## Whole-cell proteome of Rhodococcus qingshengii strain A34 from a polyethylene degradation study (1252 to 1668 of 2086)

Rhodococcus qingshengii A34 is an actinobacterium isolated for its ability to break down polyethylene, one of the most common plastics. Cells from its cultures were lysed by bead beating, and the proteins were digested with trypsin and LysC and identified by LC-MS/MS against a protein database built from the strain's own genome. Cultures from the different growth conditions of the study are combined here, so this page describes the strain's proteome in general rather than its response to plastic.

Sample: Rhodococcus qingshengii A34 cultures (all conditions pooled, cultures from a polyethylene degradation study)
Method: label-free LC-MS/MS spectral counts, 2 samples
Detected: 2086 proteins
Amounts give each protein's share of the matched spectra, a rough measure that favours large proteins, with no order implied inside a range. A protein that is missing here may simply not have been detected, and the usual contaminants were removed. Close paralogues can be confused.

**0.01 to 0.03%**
1661425.20.peg.1
1661425.20.peg.10, Acyl-CoA dehydrogenase MSMEG_6511, long-chain specific (EC 1.3.8.8)
1661425.20.peg.1019, Transcriptional regulator, GntR family
1661425.20.peg.1044, Pyrimidine-nucleoside phosphorylase (EC 2.4.2.2)
1661425.20.peg.1051, Uracil phosphoribosyltransferase (EC 2.4.2.9)
1661425.20.peg.1055, N-acyl-L-amino acid amidohydrolase (EC 3.5.1.14)
1661425.20.peg.1056, Possible N-acyl-L-amino acid amidohydrolase amiA1 (EC 3.5.1.-)
1661425.20.peg.1058, AIG2-like domain protein
1661425.20.peg.1068, hypothetical protein
1661425.20.peg.11, Acyl-CoA dehydrogenase family protein
1661425.20.peg.1103
1661425.20.peg.1112, Biotin--protein ligase (EC 6.3.4.9)(EC 6.3.4.10)(EC 6.3.4.11)(EC 6.3.4.15)
1661425.20.peg.1115, Two-component transcriptional response regulator, LuxR family
1661425.20.peg.1119, N5-carboxyaminoimidazole ribonucleotide mutase (EC 5.4.99.18)
1661425.20.peg.1126, Cell envelope-associated transcriptional attenuator LytR-CpsA-Psr, subfamily A1
1661425.20.peg.1131, NTP pyrophosphohydrolases including oxidative damage repair enzymes
1661425.20.peg.1135, hypothetical protein
1661425.20.peg.1136, hypothetical protein
1661425.20.peg.1138, hypothetical protein
1661425.20.peg.1139, Mannose-6-phosphate isomerase (EC 5.3.1.8)
1661425.20.peg.1159, Linoleoyl-CoA desaturase (EC 1.14.19.3)
1661425.20.peg.1167, Anti-sigma factor
1661425.20.peg.1170, WhiB-like transcription regulator
1661425.20.peg.1184, hypothetical protein
1661425.20.peg.1197, methylated-DNA-(protein)-cysteine S-methyltransferase
1661425.20.peg.1204, Mycoredoxin (EC 1.20.4.3)
1661425.20.peg.1205, ATP-dependent DNA helicase UvrD/PcrA, actinomycete paralog
1661425.20.peg.1241, Thioredoxin reductase (EC 1.8.1.9)
1661425.20.peg.1259, hypothetical protein
1661425.20.peg.13, Uncharacterized DUF664 protien SCO4371
1661425.20.peg.1330, Cobalamin biosynthesis protein BluB @ 5,6-dimethylbenzimidazole synthase, flavin destructase family
1661425.20.peg.1333, Cyclic pyranopterin monophosphate synthase (EC 4.6.1.17)
1661425.20.peg.1334, Molybdopterin molybdenumtransferase (EC 2.10.1.1)
1661425.20.peg.1339, 5'-methylthioadenosine nucleosidase (EC 3.2.2.16) @ S-adenosylhomocysteine nucleosidase (EC 3.2.2.9)
1661425.20.peg.1348, Membrane protease family protein BA0301
1661425.20.peg.135, Esterase/lipase
1661425.20.peg.1351, Iron(III) dicitrate transport system, periplasmic iron-binding protein FecB (TC 3.A.1.14.1)
1661425.20.peg.1355, Phosphoserine phosphatase (EC 3.1.3.3)
1661425.20.peg.1361, NUDIX hydrolase-like protein SCO3573
1661425.20.peg.1364, hypothetical protein
1661425.20.peg.1369, Glycogen branching enzyme, GH-57-type, archaeal (EC 2.4.1.18)
1661425.20.peg.1377, vitamin-B12 independent methionine synthase family protein
1661425.20.peg.139, Transcriptional regulator, LacI family
1661425.20.peg.1417, Thiamine-monophosphate kinase (EC 2.7.4.16)
1661425.20.peg.1425, 16S rRNA (guanine(966)-N(2))-methyltransferase (EC 2.1.1.171)
1661425.20.peg.1433, hypothetical protein
1661425.20.peg.1435, Chromosome partition protein smc
1661425.20.peg.1445, tRNA (guanine(37)-N(1))-methyltransferase (EC 2.1.1.228)
1661425.20.peg.1456, Signal peptidase I (EC 3.4.21.89)
1661425.20.peg.1457, Ribonuclease HII (EC 3.1.26.4)
1661425.20.peg.1499, Putative monooxygenase
1661425.20.peg.152, Siderophore biosynthesis non-ribosomal peptide synthetase modules
1661425.20.peg.1533, N-acetyltransferase ElaA
1661425.20.peg.1549, hypothetical protein
1661425.20.peg.1560, COG2740: Predicted nucleic-acid-binding protein implicated in transcription termination
1661425.20.peg.1562, YlxP-like protein
1661425.20.peg.1567, putative SimX4 homolog
1661425.20.peg.1568, 4'-phosphopantetheinyl transferase entD (EC 2.7.8.-)
1661425.20.peg.160, hypothetical protein
1661425.20.peg.1609, Lipoate-protein ligase A
1661425.20.peg.1616, Membrane protein
1661425.20.peg.1623, 2,3-dihydro-2,3-dihydroxybenzoate dehydrogenase (EC 1.3.1.28) of siderophore biosynthesis
1661425.20.peg.164, Uncharacterized protein SCO4088
1661425.20.peg.1683, Anion-transporting ATPase Rv3680
1661425.20.peg.1737, hypothetical protein
1661425.20.peg.1764, FAD/FMN-containing dehydrogenase Mvan_5531
1661425.20.peg.1786, hypothetical protein
1661425.20.peg.179, hypothetical protein
1661425.20.peg.1862, Biosynthetic Aromatic amino acid aminotransferase beta (EC 2.6.1.57)
1661425.20.peg.1877, D-3-phosphoglycerate dehydrogenase (EC 1.1.1.95)
1661425.20.peg.1890, hypothetical protein
1661425.20.peg.1920, O-antigen export system permease protein RfbD
1661425.20.peg.1932, Glucose-1-phosphate thymidylyltransferase (EC 2.7.7.24)
1661425.20.peg.194, Cell envelope-associated transcriptional attenuator LytR-CpsA-Psr, subfamily A1
1661425.20.peg.1943, Arabinofuranosyltransferase AftA (EC 2.4.2.46)
1661425.20.peg.1958, FMN reductase
1661425.20.peg.1963, Possible arabinofuranosyltransferase AftB
1661425.20.peg.1970, Acyl-CoA dehydrogenase
1661425.20.peg.2058, hypothetical protein
1661425.20.peg.2093, Succinate-semialdehyde dehydrogenase
1661425.20.peg.2096, hypothetical protein
1661425.20.peg.2112, Uncharacterized S4 RNA-binding-domain protein YbcJ
1661425.20.peg.2141, Serine/threonine phosphatase PPP (EC 3.1.3.16)
1661425.20.peg.2160, hypothetical protein
1661425.20.peg.2168, Zn-ribbon-containing, possibly RNA-binding protein and truncated derivatives
1661425.20.peg.2170, 6-phosphogluconate dehydrogenase, decarboxylating (EC 1.1.1.44)
1661425.20.peg.2183, Chromosome (plasmid) partitioning protein ParA
1661425.20.peg.2195, Diadenosine hexaphosphate (Ap6A) hydrolase
1661425.20.peg.221, FIG00998410: hypothetical protein
1661425.20.peg.2210, hypothetical protein
1661425.20.peg.224, hypothetical protein
1661425.20.peg.2262, Thymidylate synthase ThyX (EC 2.1.1.148)
1661425.20.peg.2265, hypothetical protein
1661425.20.peg.2274, hypothetical protein
1661425.20.peg.2276, ATPase component BioM of energizing module of biotin ECF transporter
1661425.20.peg.2280, Transcriptional regulator, AcrR family
1661425.20.peg.2285, Regulatory protein RecX
1661425.20.peg.2286, Glutamate ABC transporter, permease protein 2 GluD
1661425.20.peg.2287, Glutamate ABC transporter, permease protein 1 GluC
1661425.20.peg.230, putative transcriptional regulator
1661425.20.peg.2316, hypothetical protein
1661425.20.peg.2344, TrkA, Potassium channel
1661425.20.peg.2353, PROBABLE CONSERVED ALANINE RICH TRANSMEMBRANE PROTEIN
1661425.20.peg.2390, Uncharacterized N-acetyltransferase (EC 2.3.1.-)
1661425.20.peg.2429, Probable peptidyl-prolyl cis-trans isomerase B (EC 5.2.1.8) (PPIase B) (Rotamase B)
1661425.20.peg.2463
1661425.20.peg.2490, Shikimate kinase I (EC 2.7.1.71)
1661425.20.peg.2495, Translation elongation factor P
1661425.20.peg.2496, Transcription termination protein NusB
1661425.20.peg.2498, Aspartate carbamoyltransferase (EC 2.1.3.2)
1661425.20.peg.2503, Orotidine 5'-phosphate decarboxylase (EC 4.1.1.23)
1661425.20.peg.2523, putative membrane protein
1661425.20.peg.2524, Excinuclease ABC subunit C
1661425.20.peg.2526, FIG002813: LPPG:FO 2-phospho-L-lactate transferase like, CofD-like
1661425.20.peg.2539, Putative oxidoreductase
1661425.20.peg.2552, Efflux ABC transporter, ATP-binding protein Rv1458c
1661425.20.peg.2560, PaaD-like protein (DUF59) involved in Fe-S cluster assembly
1661425.20.peg.2567, Transcriptional regulator, AcrR family
1661425.20.peg.2595, Inosine-uridine preferring nucleoside hydrolase (EC 3.2.2.1)
1661425.20.peg.2609, ABC-type Fe3+-siderophore transport system, ATPase component
1661425.20.peg.2628, hypothetical protein
1661425.20.peg.2642, Exoenzymes regulatory protein AepA in lipid-linked oligosaccharide synthesis cluster
1661425.20.peg.2648, TldD family protein, Actinobacterial subgroup
1661425.20.peg.265, 3-hydroxyisobutyrate dehydrogenase family protein
1661425.20.peg.2674, peptidase M24
1661425.20.peg.2683, putative membrane-associated phospholipid phosphatase, PAP2 superfamily
1661425.20.peg.2685, Proteasome subunit beta (EC 3.4.25.1), bacterial
1661425.20.peg.2687, Pup ligase PafA' paralog, possible component of postulated heterodimer PafA-PafA'
1661425.20.peg.2689, DUF124 domain-containing protein
1661425.20.peg.2696, Phosphoribosyl-ATP pyrophosphatase (EC 3.6.1.31)
1661425.20.peg.2699, HAD-superfamily hydrolase MSMEG_4183, subfamily IA
1661425.20.peg.2705, FIG087842: Hypothetical protein
1661425.20.peg.2714, Aldo/keto reductase, SCO1670 family
1661425.20.peg.272, hypothetical protein
1661425.20.peg.2721, Uncharacterized protein SCO1673
1661425.20.peg.2722, Dihydroorotate dehydrogenase (quinone) (EC 1.3.5.2)
1661425.20.peg.2724, YscS-like amidohydrolase
1661425.20.peg.2726, Universal stress protein family
1661425.20.peg.2733, hypothetical protein
1661425.20.peg.2745, Membrane alanine aminopeptidase N (EC 3.4.11.2)
1661425.20.peg.2757, hypothetical protein
1661425.20.peg.2822, Oxidoreductase, short-chain dehydrogenase/reductase family
1661425.20.peg.2845, Uncharacterized iron-regulated membrane protein
1661425.20.peg.2847, Putative Dyp-type peroxidase, associated with bacterial analog of Cox17 protein
1661425.20.peg.2864, YciO protein, TsaC/YrdC paralog
1661425.20.peg.2893, Transcriptional regulator, AcrR family
1661425.20.peg.2928, FIG00820733: hypothetical protein, Rv0207c
1661425.20.peg.2935, Two-component transcriptional response regulator, LuxR family
1661425.20.peg.2940, Transcriptional regulator, GntR family
1661425.20.peg.2967, ABC transporter, substrate-binding protein (cluster 8, B12/iron complex)
1661425.20.peg.2989, Beta-lactamase class C-like and penicillin binding proteins (PBPs) superfamily
1661425.20.peg.3026, Siderophore biosynthesis protein, monooxygenase
1661425.20.peg.3039, hypothetical protein
1661425.20.peg.3088, Short-chain dehydrogenase
1661425.20.peg.3090, CoA-transferase subunit alpha, IpdA
1661425.20.peg.3091, CoA-transferase subunit beta, IpdB
1661425.20.peg.312, NAD-dependent glyceraldehyde-3-phosphate dehydrogenase (EC 1.2.1.12)
1661425.20.peg.3133, Hydrolase, HAD superfamily
1661425.20.peg.3134, Transcriptional regulator, MarR family
1661425.20.peg.3144, Thioesterase
1661425.20.peg.323, Molybdenum ABC transporter, substrate-binding protein ModA
1661425.20.peg.3231, Zinc ABC transporter, substrate-binding protein ZnuA
1661425.20.peg.3246, 2-C-methyl-D-erythritol 2,4-cyclodiphosphate synthase (EC 4.6.1.12)
1661425.20.peg.3264, A/G-specific adenine glycosylase (EC 3.2.2.-)
1661425.20.peg.3344, Transcriptional regulator KstR, TetR family
1661425.20.peg.3368, Transcriptional regulator, IclR family
1661425.20.peg.3369, Transcriptional regulator, IclR family
1661425.20.peg.3370, Histidine ammonia-lyase (EC 4.3.1.3)
1661425.20.peg.3410, Enoyl-CoA hydratase (EC 4.2.1.17)
1661425.20.peg.3427, Ribonuclease HI (EC 3.1.26.4)
1661425.20.peg.3432, Transcriptional regulator, ArsR family
1661425.20.peg.3433, Acetyl-CoA acetyltransferase (EC 2.3.1.9)
1661425.20.peg.3462, hypothetical protein
1661425.20.peg.3488, Putative short-chain dehydrogenase
1661425.20.peg.3549, hypothetical protein
1661425.20.peg.355, Resuscitation-promoting factor RpfA
1661425.20.peg.36, Oligopeptide ABC transporter, periplasmic oligopeptide-binding protein OppA (TC 3.A.1.5.1)
1661425.20.peg.3681, possible lyase, glyoxalase family protein
1661425.20.peg.3729, pyridoxal-phosphate dependent enzyme family protein
1661425.20.peg.373, tRNA/rRNA methyltransferase
1661425.20.peg.3739, Kynurenine formamidase, bacterial (EC 3.5.1.9)
1661425.20.peg.3756, Putative oxidoreductase
1661425.20.peg.3803, Putative lipase
1661425.20.peg.3811, hypothetical protein
1661425.20.peg.382, Aldose 1-epimerase
1661425.20.peg.3830, possible ethyl tert-butyl ether degradation protein EthD
1661425.20.peg.3847, hypothetical protein
1661425.20.peg.3862, NADH dehydrogenase (EC 1.6.99.3)
1661425.20.peg.3907, Low-specificity L-threonine aldolase (EC 4.1.2.48)
1661425.20.peg.3931, Aspartate ammonia-lyase (EC 4.3.1.1)
1661425.20.peg.3960, Transcriptional regulator, AcrR family
1661425.20.peg.4025, hypothetical protein
1661425.20.peg.4027, hypothetical protein
1661425.20.peg.4115, hypothetical protein
1661425.20.peg.417, Deoxyribodipyrimidine photolyase (EC 4.1.99.3)
1661425.20.peg.4170, hypothetical protein
1661425.20.peg.42, Magnesium and cobalt transport protein CorA
1661425.20.peg.4226, Transcriptional regulator, MerR family
1661425.20.peg.426, Acetyl-CoA synthetase (EC 6.2.1.1)
1661425.20.peg.4263, GDP-mannose 4,6-dehydratase (EC 4.2.1.47)
1661425.20.peg.4278, Low molecular weight protein-tyrosine-phosphatase Wzb (EC 3.1.3.48)
1661425.20.peg.4284, hypothetical protein
1661425.20.peg.4300, FMN-dependent NADH-azoreductase (EC 1.7.1.6)
1661425.20.peg.4328, Flavodoxin
1661425.20.peg.434, hypothetical protein
1661425.20.peg.4345, Nitric oxide synthase oxygenase (EC 1.-.-.-)
1661425.20.peg.4381, Transcriptional regulator MSMEG_3013, HxlR family
1661425.20.peg.4392, Efflux ABC transporter, permease/ATP-binding protein SCO2464
1661425.20.peg.4412, Hypothetical NagD-like phosphatase, Actinobacterial subfamily
1661425.20.peg.444, hypothetical protein
1661425.20.peg.4445, Sulfur carrier protein ThiS
1661425.20.peg.4446, Thiazole synthase (EC 2.8.1.10)
1661425.20.peg.4455, Uncharacterized membrane protein RSP_1259
1661425.20.peg.4465, 8-amino-7-oxononanoate synthase (EC 2.3.1.47)
1661425.20.peg.4479, FIG01000794: hypothetical protein
1661425.20.peg.4489, Nudix-related transcriptional regulator NrtR
1661425.20.peg.45, ATP-dependent DNA ligase (EC 6.5.1.1)
1661425.20.peg.4522, Imidazoleglycerol-phosphate dehydratase (EC 4.2.1.19)
1661425.20.peg.4534, hypothetical protein
1661425.20.peg.458, Enoyl-CoA hydratase (EC 4.2.1.17)
1661425.20.peg.46, possible protein kinase
1661425.20.peg.461, Cation-transporting ATPase, E1-E2 family
1661425.20.peg.4632, Transcriptional regulator, AcrR family
1661425.20.peg.4634, Transcriptional regulator, MarR family
1661425.20.peg.4652, Two-component transcriptional response regulator PdtaR, LuxR family
1661425.20.peg.4670, Dephospho-CoA kinase (EC 2.7.1.24)
1661425.20.peg.4695, hypothetical protein
1661425.20.peg.4698, N-acetylglutamate kinase (EC 2.7.2.8)
1661425.20.peg.4701, Arginine pathway regulatory protein ArgR, repressor of arg regulon
1661425.20.peg.4712, 3-ketoacyl-CoA thiolase (EC 2.3.1.16) @ Acetyl-CoA acetyltransferase (EC 2.3.1.9)
1661425.20.peg.4713, inner membrane protein
1661425.20.peg.4717, Putative glucanase glgE (EC 3.2.1.-)
1661425.20.peg.4719, DinG family ATP-dependent helicase YoaA
1661425.20.peg.4724, Possible amide hydrolase Rv1333
1661425.20.peg.4731, Hydantoin racemase (EC 5.1.99.5)
1661425.20.peg.4776, POSSIBLE RHAMNOSYL TRANSFERASE WBBL2
1661425.20.peg.4808, Alpha-glucosidase (EC 3.2.1.20)
1661425.20.peg.4829, Transcriptional regulator, AcrR family
1661425.20.peg.4834, Putative formate dehydrogenase oxidoreductase protein
1661425.20.peg.4840, Dihydrofolate synthase (EC 6.3.2.12) @ Folylpolyglutamate synthase (EC 6.3.2.17)
1661425.20.peg.4853, L-2,4-diaminobutyric acid acetyltransferase (EC 2.3.1.178)
1661425.20.peg.4856, Ribokinase (EC 2.7.1.15)
1661425.20.peg.4858, Oxidoreductase
1661425.20.peg.4864, Ribosomal silencing factor RsfA
1661425.20.peg.4865, Glucosyl-3-phosphoglycerate phosphatase (EC 3.1.3.85)
1661425.20.peg.4878, putative oxidoreductase, nitronate monooxygenase family
1661425.20.peg.4884, 2-hydroxychromene-2-carboxylate isomerase/DsbA-like thioredoxin domain
1661425.20.peg.4894, Uncharacterized cytidine deaminase-like protein SCO7258
1661425.20.peg.4908, Pantoate--beta-alanine ligase (EC 6.3.2.1)
1661425.20.peg.4991, hypothetical protein
1661425.20.peg.50, Ferredoxin / Ferredoxin--NADP(+) reductase, actinobacterial (eukaryote-like) type (EC 1.18.1.2)
1661425.20.peg.5015, 2-succinyl-5-enolpyruvyl-6-hydroxy-3-cyclohexene-1-carboxylic-acid synthase (EC 2.2.1.9)
1661425.20.peg.5023, LSU ribosomal protein L33p @ LSU ribosomal protein L33p, zinc-dependent
1661425.20.peg.5026, Protein translocase subunit SecE
1661425.20.peg.5113, Mycofactocin system heme/flavin dehydrogenase
1661425.20.peg.5134, Alcohol dehydrogenase (EC 1.1.1.1)
1661425.20.peg.5141, probable glycosyltransferase
1661425.20.peg.5145, GTP pyrophosphokinase (EC 2.7.6.5)
1661425.20.peg.5167, hypothetical protein
1661425.20.peg.520, Membrane proteins related to metalloendopeptidases
1661425.20.peg.5290, hypothetical protein
1661425.20.peg.530, Thymidylate synthase (EC 2.1.1.45)
1661425.20.peg.5301, hypothetical protein
1661425.20.peg.531, Precorrin-6A synthase (deacetylating) (EC 2.1.1.152)
1661425.20.peg.534, Formamidopyrimidine-DNA glycosylase (EC 3.2.2.23)
1661425.20.peg.5347, hypothetical protein
1661425.20.peg.5361, hypothetical protein
1661425.20.peg.5364, hypothetical protein
1661425.20.peg.5379, hypothetical protein
1661425.20.peg.5407, hypothetical protein
1661425.20.peg.5411, Transcriptional regulator, PadR family
1661425.20.peg.5470, Maltodextrin ABC transporter, permease protein MdxF
1661425.20.peg.5489, AMP-dependent synthetase and ligase
1661425.20.peg.5550, Formamidase (EC 3.5.1.49)
1661425.20.peg.5569, XRE family transcriptional regulator SCO4198
1661425.20.peg.5572, Putative hydrolase
1661425.20.peg.5599, 4-coumarate--CoA ligase 1 (EC 6.2.1.12)
1661425.20.peg.5608, hypothetical protein
1661425.20.peg.5614, TesB-like acyl-CoA thioesterase 3
1661425.20.peg.5621, Glutaredoxin-like domain-containing protein PA3033
1661425.20.peg.5626, Porphobilinogen synthase (EC 4.2.1.24)
1661425.20.peg.5627, hypothetical protein
1661425.20.peg.5647, Glutamate-1-semialdehyde 2,1-aminomutase (EC 5.4.3.8)
1661425.20.peg.5668, hypothetical protein
1661425.20.peg.5679, hypothetical protein
1661425.20.peg.5694, Glutamine synthetase adenylyl-L-tyrosine phosphorylase (EC 2.7.7.89) / Glutamate-ammonia-ligase adenylyltransferase (EC 2.7.7.42)
1661425.20.peg.5707, GTP cyclohydrolase 1 type 2 homolog YbgI @ Bsu YqfO NIF3/CutA domain
1661425.20.peg.5714, hypothetical protein
1661425.20.peg.5730, ABC transporter, ATP-binding protein (cluster 1, maltose/g3p/polyamine/iron)
1661425.20.peg.5737, Uncharacterized protein MSMEG_2998, DinB family
1661425.20.peg.574, hypothetical protein
1661425.20.peg.5758, Transcriptional regulator in glycyl-tRNA synthetase containing cluster
1661425.20.peg.5780, GTP-binding protein Era
1661425.20.peg.5790, Heat-inducible transcription repressor HrcA
1661425.20.peg.5792, hypothetical protein
1661425.20.peg.5810, 4-carboxymuconolactone decarboxylase domain/alkylhydroperoxidase AhpD family core domain protein
1661425.20.peg.5815, Transcriptional regulator, GntR family
1661425.20.peg.5817, Inner membrane protein YqiK
1661425.20.peg.5819, Peptidase M1, membrane alanine aminopeptidase
1661425.20.peg.5830, Conservative hypothetical protein probably involved in hydantoin, pyrimidine utilization
1661425.20.peg.5859, 5-aminopentanamidase (EC 3.5.1.30)
1661425.20.peg.5872, FIG01001161: hypothetical protein
1661425.20.peg.5881, Tellurium resistance protein TerD
1661425.20.peg.5891, Transcriptional regulator, AcrR family
1661425.20.peg.5903, Endonuclease
1661425.20.peg.5909, hypothetical protein
1661425.20.peg.5941, Long-chain-fatty-acid--CoA ligase (EC 6.2.1.3) @ Long-chain fatty-acid-CoA ligase (EC 6.2.1.3), Mycobacterial subgroup FadD15
1661425.20.peg.5944, Transcriptional regulator, GntR family
1661425.20.peg.595, Mycobacterial persistence response regulator MprA
1661425.20.peg.5950, probable L-gulonolactone oxidase( EC:1.1.3.- )
1661425.20.peg.5954, possible enoyl-CoA hydratase
1661425.20.peg.5956, Uncharacterized MFS-type transporter
1661425.20.peg.5957, Transcriptional regulator, PadR family
1661425.20.peg.5993, hypothetical protein
1661425.20.peg.6005, Glucose-1-phosphate adenylyltransferase (EC 2.7.7.27)
1661425.20.peg.6008, Uncharacterized protein MSMEG_5081
1661425.20.peg.6009, DNA-3-methyladenine glycosylase (EC 3.2.2.20)
1661425.20.peg.6013, Long-chain-fatty-acid--CoA ligase (EC 6.2.1.3) @ Long-chain fatty-acid-CoA ligase (EC 6.2.1.3), Mycobacterial subgroup FadD6
1661425.20.peg.6041, FIG01059786: hypothetical protein
1661425.20.peg.6061, Glucokinase (EC 2.7.1.2)
1661425.20.peg.6063, hypothetical protein
1661425.20.peg.6065, hypothetical protein
1661425.20.peg.6070, Integral membrane protein
1661425.20.peg.6072, Geranylgeranyl diphosphate synthase (EC 2.5.1.29)
1661425.20.peg.6075, Beta-carotene ketolase
1661425.20.peg.6120, Possible phosphinothricin N-acetyltransferase
1661425.20.peg.6131, Type I restriction-modification system, restriction subunit R (EC 3.1.21.3)
1661425.20.peg.6132, Type I restriction-modification system, specificity subunit S
1661425.20.peg.6157, RelE/StbE replicon stabilization toxin
1661425.20.peg.6167, hypothetical protein
1661425.20.peg.6191, hypothetical protein
1661425.20.peg.621, Arginine deiminase (EC 3.5.3.6)
1661425.20.peg.6219, Long-chain-fatty-acid--CoA ligase (EC 6.2.1.3)
1661425.20.peg.6232, hypothetical protein
1661425.20.peg.6235, Shikimate 5-dehydrogenase I gamma (EC 1.1.1.25)
1661425.20.peg.6237, Thiosulfate sulfurtransferase, rhodanese (EC 2.8.1.1)
1661425.20.peg.624, Transcriptional regulator, GntR family
1661425.20.peg.6253, NAD(P) transhydrogenase N-domain of subunit alpha (EC 1.6.1.2)
1661425.20.peg.6262, Thiaminase II (EC 3.5.99.2) involved in salvage of thiamin pyrimidine moiety, TenA subgroup with Cys in active site
1661425.20.peg.628, 16S rRNA (cytidine(1402)-2'-O)-methyltransferase (EC 2.1.1.198)
1661425.20.peg.6331, 3-ketoacyl-CoA thiolase (EC 2.3.1.16) @ Acetyl-CoA acetyltransferase (EC 2.3.1.9)
1661425.20.peg.6343, Mobile element protein
1661425.20.peg.6351, hypothetical protein
1661425.20.peg.6368, hypothetical protein
1661425.20.peg.6394, hypothetical protein
1661425.20.peg.6403, hypothetical protein
1661425.20.peg.6408, Transcriptional regulator, GntR family
1661425.20.peg.6416, Glucosamine-6-phosphate deaminase (EC 3.5.99.6)
1661425.20.peg.6441, Transcriptional regulator, MarR family
1661425.20.peg.6462, ATP synthase F0 sector subunit a (EC 3.6.3.14)
1661425.20.peg.6469, ATP synthase epsilon chain (EC 3.6.3.14)
1661425.20.peg.6471, ATP:Cob(I)alamin adenosyltransferase (EC 2.5.1.17)
1661425.20.peg.6499, hypothetical protein
1661425.20.peg.6575, hypothetical protein
1661425.20.peg.6587, D-amino acid dehydrogenase (EC 1.4.99.6)
1661425.20.peg.6606, Prolyl endopeptidase (EC 3.4.21.26)
1661425.20.peg.661, Transcriptional regulator, TetR family
1661425.20.peg.6623, hypothetical protein
1661425.20.peg.6677, hypothetical protein
1661425.20.peg.6742, MBL-fold metallo-hydrolase superfamily
1661425.20.peg.6821, hypothetical protein
1661425.20.peg.6827, hypothetical protein
1661425.20.peg.6835, hypothetical protein
1661425.20.peg.6868, ParA-like protein
1661425.20.peg.6874, hypothetical protein
1661425.20.peg.6879, hypothetical protein
1661425.20.peg.693, Transcriptional regulator, AcrR family
1661425.20.peg.6939, Organomercurial lyase (EC 4.99.1.2)
1661425.20.peg.6987, Transcriptional regulator, ArsR family
1661425.20.peg.700, Transcription-repair coupling factor
1661425.20.peg.7004, hypothetical protein
1661425.20.peg.7013, hypothetical protein
1661425.20.peg.7026, hypothetical protein
1661425.20.peg.7036, hypothetical protein
1661425.20.peg.7039, hypothetical protein
1661425.20.peg.7077, hypothetical protein
1661425.20.peg.7094, acetyltransferase-like protein
1661425.20.peg.7113, putative two-component system response regulator
1661425.20.peg.716, Ferrous iron transport peroxidase EfeB
1661425.20.peg.7166, Arsenite/antimonite pump-driving ATPase ArsA (EC 3.6.3.16)
1661425.20.peg.7176, hypothetical protein
1661425.20.peg.7203, Endonuclease NucS
1661425.20.peg.7222, hypothetical protein
1661425.20.peg.723, Exopolyphosphatase (EC 3.6.1.11)
1661425.20.peg.7274, hypothetical protein
1661425.20.peg.728, Tellurium resistance protein TerA
1661425.20.peg.7286, Chaperone protein ClpB (ATP-dependent unfoldase)
1661425.20.peg.7315, Mobile element protein
1661425.20.peg.7383, Heat shock protein GrpE
1661425.20.peg.770, Exodeoxyribonuclease VII large subunit (EC 3.1.11.6)
1661425.20.peg.775, Exonuclease SbcD
1661425.20.peg.792, protein of unknown function UPF0089
1661425.20.peg.793, G/U mismatch-specific uracil DNA glycosylase (EC 3.2.2.28)
1661425.20.peg.802, ABC transporter, substrate-binding protein (cluster 8, B12/iron complex)
1661425.20.peg.818, 1D-myo-inositol 2-acetamido-2-deoxy-alpha-D-glucopyranoside deacetylase (EC 3.5.1.103)
1661425.20.peg.830, CoA ligase @ Long-chain fatty-acid-CoA ligase (EC 6.2.1.3), Mycobacterial subgroup FadD36
1661425.20.peg.884, Acyl-CoA dehydrogenase, short-chain specific (EC 1.3.8.1)
1661425.20.peg.885, Transcriptional regulator, AcrR family
1661425.20.peg.906, Hydrolase, alpha/beta fold family
1661425.20.peg.909, Ribosomal-protein-S18p-alanine acetyltransferase (EC 2.3.1.128)
1661425.20.peg.924, hypothetical protein
1661425.20.peg.927, Cholesterol oxidase (EC 1.1.3.6) @ Steroid Delta(5)->Delta(4)-isomerase (EC 5.3.3.1)
1661425.20.peg.961, Transcriptional regulator, TetR family
1661425.20.peg.970, probable ABC iron transporter, substrate-binding component
1661425.20.peg.982, Dihydrofolate reductase homolog
1661425.20.peg.996, hypothetical protein

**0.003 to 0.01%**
1661425.20.peg.1173, acetyltransferase
1661425.20.peg.4085, Transcriptional regulator, AcrR family
1661425.20.peg.4990, FIG018329: 1-acyl-sn-glycerol-3-phosphate acyltransferase
1661425.20.peg.514, hypothetical protein
1661425.20.peg.5172, hypothetical protein
1661425.20.peg.5174, hypothetical protein
1661425.20.peg.5503, hypothetical protein
1661425.20.peg.5521, NAD(P)H dehydrogenase (quinone) 2 (EC 1.6.5.2)
1661425.20.peg.6150, hypothetical protein
1661425.20.peg.637, Resuscitation-promoting factor RpfB
1661425.20.peg.6911, Transcriptional regulator, AcrR family